Cytosolic sulfotransferase 15 (SOT15) in Arabidopsis thaliana

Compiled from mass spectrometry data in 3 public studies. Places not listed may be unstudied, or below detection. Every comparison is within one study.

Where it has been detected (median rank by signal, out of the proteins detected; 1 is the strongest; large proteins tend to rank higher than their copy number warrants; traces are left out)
- seed [no. 2700 of 7800 (1 study)]

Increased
- 12-day-old Arabidopsis thaliana seedlings | snap33-1 mutant vs wild type | 5.9× (n=3)
- Arabidopsis thaliana plants | carbon starvation vs control with carbon, in atg5 knockout | quantified only in atg5 carbon starvation (n=4)
- Arabidopsis thaliana plants | carbon starvation vs control with carbon, in atg7 knockout | 3.5× (n=4)

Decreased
- Arabidopsis thaliana plants | nitrogen starvation vs control with nitrogen, in atg5 knockout | 4.7× (n=4)